== EOG090X0822 EOG090X0822, Daphnia magna ==

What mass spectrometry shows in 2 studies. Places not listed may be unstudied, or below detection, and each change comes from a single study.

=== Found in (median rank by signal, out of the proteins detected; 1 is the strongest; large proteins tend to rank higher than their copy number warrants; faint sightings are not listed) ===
• whole organism: no. 65 of 2300 (1 study)
• gut: no. 180 of 5000 (1 study)
• whole body: no. 350 of 4400 (1 study)